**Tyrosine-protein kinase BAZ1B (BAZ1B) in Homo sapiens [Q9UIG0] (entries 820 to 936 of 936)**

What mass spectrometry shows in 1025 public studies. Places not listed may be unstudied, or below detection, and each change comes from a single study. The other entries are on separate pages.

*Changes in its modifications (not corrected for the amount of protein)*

• S1342 phosphorylation (Q9UIG0): vvDD-IL2 vaccinia virus infection vs mock [human PANC-1 pancreatic carcinoma cells]: 1.3-fold lower (n=4)
• S1342 phosphorylation (Q9UIG0): USP7 inhibitor (2 h) vs untreated [human retinal pigment epithelial cells]: 1.9-fold higher (n=3)
• S1342 phosphorylation (Q9UIG0): USP7 inhibitor (4 h) vs untreated [human retinal pigment epithelial cells]: 1.8-fold higher (n=2)
• S1342 phosphorylation (Q9UIG0): DYRK1B-SFB overexpression (doxycycline, 36 h) vs DYRK1B control line [human RPE1 epithelial cells]: 1.4-fold lower (n=2)
• S1342 phosphorylation (Q9UIG0): DYRK1A(WT)-SFB overexpression vs parental [human RPE-1 retinal pigment epithelial cells]: 2.6-fold lower (n=4)
• S1342 phosphorylation (Q9UIG0): kinase-dead DYRK1A(K188R)-SFB vs wild-type DYRK1A-SFB overexpression [human RPE-1 retinal pigment epithelial cells]: 2.8-fold higher (n=4)
• S1342 phosphorylation (Q9UIG0): 4 days vs 0 min of differentiation [human pluripotent stem cells differentiating into cerebral organoids]: 1.6-fold higher (n=4)
• S1342 phosphorylation (Q9UIG0): 8 days vs 0 min of differentiation [human pluripotent stem cells differentiating into cerebral organoids]: 1.7-fold higher (n=4)
• S1342 phosphorylation (Q9UIG0): ETC-159 (56 h) vs vehicle [orthotopic xenograft tumours of human HPAF-II pancreatic cancer cells in NSG mice]: 2.3-fold lower (n=5)
• S1468 phosphorylation (Q9UIG0): CT45 siRNA vs control siRNA, untreated [human 59M ovarian cancer cells]: 1.6-fold lower (n=4)
• S1468 phosphorylation (Q9UIG0): RICTOR shRNA vs scrambled shRNA, both not irradiated [human ACHN kidney cancer cells with RICTOR shRNA vs human ACHN kidney cancer cells with scrambled shRNA]: 1.7-fold lower (n=4)
• S1468 phosphorylation (Q9UIG0): RICTOR shRNA vs scrambled shRNA, both after ionizing irradiation [human ACHN kidney cancer cells with RICTOR shRNA vs human ACHN kidney cancer cells with scrambled shRNA]: 1.9-fold lower (n=4)
• S1468 phosphorylation (Q9UIG0): 30 min anti-IgM stimulation vs unstimulated, both with DMSO solvent [human BL-2 Burkitt lymphoma cells]: 1.8-fold lower (n=2)
• S1468 phosphorylation (Q9UIG0): DYRK1A(WT)-SFB overexpression vs parental [human RPE-1 retinal pigment epithelial cells]: 2.2-fold lower (n=4)
• S1468 phosphorylation (Q9UIG0): kinase-dead DYRK1A(K188R)-SFB vs wild-type DYRK1A-SFB overexpression [human RPE-1 retinal pigment epithelial cells]: 1.9-fold higher (n=4)
• S1468 phosphorylation (Q9UIG0): SCF (8 min) vs untreated [human skin-derived mast cells cultured from skin]: 1.7-fold lower (n=3)
• S1468 phosphorylation (Q9UIG0): SCF (30 min) vs untreated [human skin-derived mast cells cultured from skin]: 2.2-fold lower (n=3)
• S1468 phosphorylation (Q9UIG0): SCF (8 min) vs untreated [human skin-derived mast cells cultured from foreskin tissue]: 1.7-fold lower (n=3)
• S1468 phosphorylation (Q9UIG0): SCF (30 min) vs untreated [human skin-derived mast cells cultured from foreskin tissue]: 2.2-fold lower (n=3)
• S1468 phosphorylation (Q9UIG0): LB-100 (4 µM, 12 h) vs untreated [human SW-480 colorectal adenocarcinoma cells]: 1.5-fold lower (n=4)
• S1468 phosphorylation (Q9UIG0): MRTX1257 (72 h) vs DMSO [human SW837 colorectal cancer cells]: 1.5-fold lower (n=4)
• S158 phosphorylation (Q9UIG0): 30 min anti-IgM stimulation vs unstimulated, both with DMSO solvent [human BL-2 Burkitt lymphoma cells]: 1.4-fold lower (n=2)
• S158 phosphorylation (Q9UIG0): okadaic acid vs untreated [human retinal pigment epithelial cells]: 1.5-fold lower (n=3)
• S160 phosphorylation (Q9UIG0): 30 min anti-IgM stimulation vs unstimulated, both with DMSO solvent [human BL-2 Burkitt lymphoma cells]: 1.4-fold lower (n=2)
• S161 phosphorylation (Q9UIG0): RICTOR shRNA vs scrambled shRNA, both not irradiated [human ACHN kidney cancer cells with RICTOR shRNA vs human ACHN kidney cancer cells with scrambled shRNA]: 4-fold lower (n=4)
• S161 phosphorylation (Q9UIG0): 30 min anti-IgM stimulation vs unstimulated, both with DMSO solvent [human BL-2 Burkitt lymphoma cells]: 1.5-fold lower (n=2)
• S161 phosphorylation (Q9UIG0): 8 days vs 0 min of differentiation [human pluripotent stem cells differentiating into cerebral organoids]: 1.5-fold lower (n=4)
• S166 phosphorylation (Q9UIG0): SARS-CoV-2 infection (24 h) vs mock [human A549-ACE2 cells]: 2.4-fold higher (n=3)
• S166 phosphorylation (Q9UIG0): vvDD-IL2 vaccinia virus infection vs mock [human PANC-1 pancreatic carcinoma cells]: 1.7-fold higher (n=4)
• S166 and/or S167 phosphorylation (Q9UIG0): 2 µM rosiglitazone vs solvent control [differentiated human SGBS adipocytes at day 12]: 2.7-fold lower (n=4)
• S166 and/or S167 phosphorylation (Q9UIG0): differentiated adipocytes (solvent) vs preadipocytes [differentiated human SGBS adipocytes at day 12 vs human SGBS preadipocytes]: 8.5-fold higher (n=4)
• S167 phosphorylation (Q9UIG0): MRTX1257 (24 h) vs DMSO [human MIA PaCa-2 pancreatic cancer cells]: 2.5-fold higher (n=4)
• S167 phosphorylation (Q9UIG0): vvDD-IL2 vaccinia virus infection vs mock [human PANC-1 pancreatic carcinoma cells]: 1.4-fold higher (n=4)
• S189 phosphorylation (Q9UIG0): HBSS starvation (1 h) vs fed DMEM [human A549 cells]: 1.6-fold lower (n=6)
• S189 phosphorylation (Q9UIG0): 30 min anti-IgM stimulation vs unstimulated, both with DMSO solvent [human BL-2 Burkitt lymphoma cells]: 1.8-fold lower (n=2)
• S189 phosphorylation (Q9UIG0): Salmonella infection (30 min) vs uninfected [human HCT116 cells]: 2-fold higher (n=3)
• S189 phosphorylation (Q9UIG0): Salmonella infection for 2 h vs 30 min [human HCT116 cells]: 2.7-fold lower (n=3)
• S189 phosphorylation (Q9UIG0): vvDD-IL2 vaccinia virus infection vs mock [human PANC-1 pancreatic carcinoma cells]: 1.6-fold higher (n=4)
• S189 phosphorylation (Q9UIG0): copanlisib (24 h) vs vehicle control (24 h) [human pancreatic ductal adenocarcinoma cells]: 2.1-fold lower (n=3)
• S189 phosphorylation (Q9UIG0): copanlisib plus subasumstat (24 h) vs vehicle control (24 h) [human pancreatic ductal adenocarcinoma cells]: 2.2-fold lower (n=3)
• S189 phosphorylation (Q9UIG0): okadaic acid vs untreated [human retinal pigment epithelial cells]: 1.4-fold higher (n=3)
• S189 phosphorylation (Q9UIG0): DYRK1B-SFB overexpression (doxycycline, 36 h) vs DYRK1B control line [human RPE1 epithelial cells]: 1.5-fold lower (n=2)
• S189 phosphorylation (Q9UIG0): additional 10% serum (10 min) vs untreated [human SU-DHL-4 cells]: 1.8-fold higher (n=4)
• S204 phosphorylation (Q9UIG0): 30 min anti-IgM stimulation vs unstimulated, both with DMSO solvent [human BL-2 Burkitt lymphoma cells]: 4.4-fold lower (n=2)
• S204 phosphorylation (Q9UIG0): vvDD-IL2 vaccinia virus infection vs mock [human PANC-1 pancreatic carcinoma cells]: 2.4-fold lower (n=4)
• S204 phosphorylation (Q9UIG0): copanlisib (24 h) vs vehicle control (24 h) [human pancreatic ductal adenocarcinoma cells]: 2.4-fold lower (n=3)
• S204 phosphorylation (Q9UIG0): copanlisib plus subasumstat (24 h) vs vehicle control (24 h) [human pancreatic ductal adenocarcinoma cells]: 2.6-fold lower (n=3)
• S304 phosphorylation (Q9UIG0): 30 min anti-IgM stimulation vs unstimulated, both with DMSO solvent [human BL-2 Burkitt lymphoma cells]: 1.8-fold lower (n=2)
• S312 phosphorylation (Q9UIG0): 30 min anti-IgM stimulation vs unstimulated, both with DMSO solvent [human BL-2 Burkitt lymphoma cells]: 2-fold lower (n=2)
• S312 phosphorylation (Q9UIG0): USP7 inhibitor (2 h) vs untreated [human retinal pigment epithelial cells]: 1.4-fold lower (n=3)
• S312 phosphorylation (Q9UIG0): USP7 inhibitor (4 h) vs untreated [human retinal pigment epithelial cells]: 1.6-fold lower (n=2)
• S312 phosphorylation (Q9UIG0): okadaic acid vs untreated [human retinal pigment epithelial cells]: 1.4-fold lower (n=3)
• S312 phosphorylation (Q9UIG0): 4 days vs 0 min of differentiation [human pluripotent stem cells differentiating into cerebral organoids]: 1.5-fold higher (n=4)
• S312 phosphorylation (Q9UIG0): MRTX1257 (24 h) vs DMSO [human SW837 colorectal cancer cells]: 1.3-fold lower (n=4)
• S329 phosphorylation (Q9UIG0): 30 min anti-IgM stimulation vs unstimulated, both with DMSO solvent [human BL-2 Burkitt lymphoma cells]: 4.3-fold lower (n=2)
• S330 phosphorylation (Q9UIG0): hypoxia and glucose deprivation vs normoxia and glucose-replete [human 5637 bladder cancer cells]: quantified only in 5637 normoxia (n=3)
• S330 phosphorylation (Q9UIG0): HBSS starvation (1 h) vs fed DMEM [human A549 cells]: 2.2-fold lower (n=6)
• S330 phosphorylation (Q9UIG0): 30 min anti-IgM stimulation vs unstimulated, both with DMSO solvent [human BL-2 Burkitt lymphoma cells]: 2.9-fold lower (n=2)
• S330 phosphorylation (Q9UIG0): vvDD-IL2 vaccinia virus infection vs mock [human PANC-1 pancreatic carcinoma cells]: 1.8-fold lower (n=4)
• S330 phosphorylation (Q9UIG0): DYRK1B-SFB overexpression (doxycycline, 36 h) vs DYRK1B control line [human RPE1 epithelial cells]: 1.8-fold lower (n=2)
• S345 phosphorylation (Q9UIG0): 30 min anti-IgM stimulation vs unstimulated, both with DMSO solvent [human BL-2 Burkitt lymphoma cells]: 2.7-fold lower (n=2)
• S345 phosphorylation (Q9UIG0): cisplatin for 24 h vs untreated, V5 control cells [human OVCAR5 ovarian cancer cells]: 2.9-fold lower (n=4)
• S345 phosphorylation (Q9UIG0): cisplatin for 24 h vs untreated, V5-CT45 cells [human OVCAR5 ovarian cancer cells]: 4.1-fold lower (n=4)
• S345 phosphorylation (Q9UIG0): USP7 inhibitor (2 h) vs untreated [human retinal pigment epithelial cells]: 2.3-fold lower (n=3)
• S345 phosphorylation (Q9UIG0): USP7 inhibitor (4 h) vs untreated [human retinal pigment epithelial cells]: 2.5-fold lower (n=2)
• S345 phosphorylation (Q9UIG0): okadaic acid vs untreated [human retinal pigment epithelial cells]: 1.5-fold lower (n=3)
• S345 phosphorylation (Q9UIG0): DYRK1A(WT)-SFB overexpression vs parental [human RPE-1 retinal pigment epithelial cells]: 1.7-fold lower (n=4)
• S347 phosphorylation (Q9UIG0): doxycycline-induced KRAS G12D vs vehicle [human iPSC-derived alveolar epithelial type 2 cells carrying doxycycline-inducible KRAS G12D]: 1.5-fold lower (n=4)
• S347 phosphorylation (Q9UIG0): okadaic acid vs untreated [human retinal pigment epithelial cells]: 1.4-fold higher (n=3)
• S347 phosphorylation (Q9UIG0): DYRK1A(WT)-SFB overexpression vs parental [human RPE-1 retinal pigment epithelial cells]: 3.2-fold lower (n=4)
• S347 phosphorylation (Q9UIG0): kinase-dead DYRK1A(K188R)-SFB vs wild-type DYRK1A-SFB overexpression [human RPE-1 retinal pigment epithelial cells]: 3-fold higher (n=4)
• S349 phosphorylation (Q9UIG0): hypoxia and glucose deprivation vs normoxia and glucose-replete [human 5637 bladder cancer cells]: 2.4-fold lower (n=3)
• S349 phosphorylation (Q9UIG0): 30 min anti-IgM stimulation vs unstimulated, both with DMSO solvent [human BL-2 Burkitt lymphoma cells]: 2.7-fold lower (n=2)
• S349 phosphorylation (Q9UIG0): Salmonella infection (30 min) vs uninfected [human HCT116 cells]: 3.3-fold lower (n=3)
• S349 phosphorylation (Q9UIG0): Salmonella infection (2 h) vs uninfected [human HCT116 cells]: 2.2-fold lower (n=3)
• S349 phosphorylation (Q9UIG0): PIM3 overexpression vs control [human liver cancer cells]: 1.7-fold higher (n=3)
• S349 phosphorylation (Q9UIG0): MRTX1257 (24 h) vs DMSO [human MIA PaCa-2 pancreatic cancer cells]: 3.5-fold lower (n=4)
• S349 phosphorylation (Q9UIG0): vvDD-IL2 vaccinia virus infection vs mock [human PANC-1 pancreatic carcinoma cells]: 1.7-fold lower (n=4)
• S349 phosphorylation (Q9UIG0): copanlisib (24 h) vs vehicle control (24 h) [human pancreatic ductal adenocarcinoma cells]: 2.8-fold lower (n=3)
• S349 phosphorylation (Q9UIG0): copanlisib plus subasumstat (24 h) vs vehicle control (24 h) [human pancreatic ductal adenocarcinoma cells]: 2.2-fold lower (n=3)
• S349 phosphorylation (Q9UIG0): USP7 inhibitor (2 h) vs untreated [human retinal pigment epithelial cells]: 2.4-fold lower (n=3)
• S349 phosphorylation (Q9UIG0): USP7 inhibitor (4 h) vs untreated [human retinal pigment epithelial cells]: 2-fold lower (n=2)
• S349 phosphorylation (Q9UIG0): okadaic acid vs untreated [human retinal pigment epithelial cells]: 1.4-fold lower (n=3)
• S349 phosphorylation (Q9UIG0): DYRK1B-SFB overexpression (doxycycline, 36 h) vs DYRK1B control line [human RPE1 epithelial cells]: 3.1-fold lower (n=2)
• S349 phosphorylation (Q9UIG0): DYRK1A(WT)-SFB overexpression vs parental [human RPE-1 retinal pigment epithelial cells]: 3.1-fold lower (n=4)
• S349 phosphorylation (Q9UIG0): kinase-dead DYRK1A(K188R)-SFB vs wild-type DYRK1A-SFB overexpression [human RPE-1 retinal pigment epithelial cells]: 2.9-fold higher (n=4)
• S349 phosphorylation (Q9UIG0): LB-100 (4 µM, 12 h) vs untreated [human SW-480 colorectal adenocarcinoma cells]: 1.6-fold lower (n=4)
• S349 phosphorylation (Q9UIG0): lipid-tethered Siglec-9 glycopolypeptide vs vehicle, both with LPS for 5 min [CMAS knockout THP-1 macrophages stimulated with LPS]: 1.3-fold lower (n=3)
• S349 phosphorylation (Q9UIG0): 10 µM ALGERNON (72 h) vs untreated [human U251 glioblastoma cells]: 1.7-fold higher (n=4)
• S361 phosphorylation (Q9UIG0): 30 min anti-IgM stimulation vs unstimulated, both with DMSO solvent [human BL-2 Burkitt lymphoma cells]: 1.5-fold lower (n=2)
• S361 phosphorylation (Q9UIG0): rapamycin vs DMSO, both with anti-IgM [human BL-2 Burkitt lymphoma cells]: 1.4-fold higher (n=2)
• S423 phosphorylation (Q9UIG0): USP7 inhibitor (2 h) vs untreated [human retinal pigment epithelial cells]: 1.5-fold lower (n=3)
• S423 phosphorylation (Q9UIG0): USP7 inhibitor (4 h) vs untreated [human retinal pigment epithelial cells]: 1.7-fold lower (n=2)
• S423 phosphorylation (Q9UIG0): okadaic acid vs untreated [human retinal pigment epithelial cells]: 2-fold lower (n=3)
• S705 phosphorylation (Q9UIG0): monkeypox virus infection (24 h) vs mock [human foreskin fibroblast HFF-1 cells]: 1.8-fold lower (n=5)
• S705 phosphorylation (Q9UIG0): LB-100 (4 µM, 12 h) vs untreated [human SW-480 colorectal adenocarcinoma cells]: 1.7-fold lower (n=4)
• S705 phosphorylation (Q9UIG0): MRTX1257 (24 h) vs DMSO [human SW837 colorectal cancer cells]: 1.8-fold higher (n=4)
• S705 phosphorylation (Q9UIG0): MRTX1257 (72 h) vs DMSO [human SW837 colorectal cancer cells]: 2.3-fold higher (n=4)
• S705 and/or S708 phosphorylation (Q9UIG0): 30 min anti-IgM stimulation vs unstimulated, both with DMSO solvent [human BL-2 Burkitt lymphoma cells]: 1.8-fold lower (n=2)
• S705 and/or S708 phosphorylation (Q9UIG0): rapamycin vs DMSO, both with anti-IgM [human BL-2 Burkitt lymphoma cells]: 1.8-fold higher (n=2)
• S708 phosphorylation (Q9UIG0): LB-100 (4 µM, 12 h) vs untreated [human SW-480 colorectal adenocarcinoma cells]: 1.7-fold lower (n=4)
• S708 phosphorylation (Q9UIG0): MRTX1257 (72 h) vs DMSO [human SW837 colorectal cancer cells]: 2.1-fold higher (n=4)
• S773 phosphorylation (Q9UIG0): 10% serum (10 min) vs untreated [human BT-474 cells]: 1.9-fold higher (n=4)
• S947 phosphorylation (Q9UIG0): HBSS starvation (1 h) vs fed DMEM [human A549 cells]: 1.6-fold lower (n=6)
• S947 phosphorylation (Q9UIG0): 30 min anti-IgM stimulation vs unstimulated, both with DMSO solvent [human BL-2 Burkitt lymphoma cells]: 1.5-fold lower (n=2)
• S947 phosphorylation (Q9UIG0): Salmonella infection (30 min) vs uninfected [human HCT116 cells]: 1.6-fold higher (n=3)
• S947 phosphorylation (Q9UIG0): cisplatin for 24 h vs untreated, V5-CT45 cells [human OVCAR5 ovarian cancer cells]: 2-fold lower (n=4)
• S947 phosphorylation (Q9UIG0): kinase-dead DYRK1A(K188R)-SFB vs wild-type DYRK1A-SFB overexpression [human RPE-1 retinal pigment epithelial cells]: 1.8-fold higher (n=4)
• S947 phosphorylation (Q9UIG0): LB-100 (4 µM, 12 h) vs untreated [human SW-480 colorectal adenocarcinoma cells]: 1.6-fold higher (n=4)
• S98 phosphorylation (Q9UIG0): 30 min anti-IgM stimulation vs unstimulated, both with DMSO solvent [human BL-2 Burkitt lymphoma cells]: 1.5-fold higher (n=2)
• T310 phosphorylation (Q9UIG0): USP7 inhibitor (4 h) vs untreated [human retinal pigment epithelial cells]: 1.5-fold lower (n=2)
• T310 phosphorylation (Q9UIG0): okadaic acid vs untreated [human retinal pigment epithelial cells]: 1.4-fold lower (n=3)
• T380 phosphorylation (Q9UIG0): brigatinib (2.5 µM, 24 h) vs untreated [human OVCAR-8 ovarian cancer cells]: 1.6-fold higher (n=3)
• T833 phosphorylation (Q9UIG0): 10% serum (10 min) vs untreated [human DLD-1 cells]: 4.3-fold lower (n=4)
• T833 phosphorylation (Q9UIG0): vvDD-IL2 vaccinia virus infection vs mock [human PANC-1 pancreatic carcinoma cells]: 1.9-fold lower (n=4)
• T945 phosphorylation (Q9UIG0): Salmonella infection (30 min) vs uninfected [human HCT116 cells]: 2-fold higher (n=3)
• T945 phosphorylation (Q9UIG0): kinase-dead DYRK1A(K188R)-SFB vs wild-type DYRK1A-SFB overexpression [human RPE-1 retinal pigment epithelial cells]: 1.7-fold higher (n=4)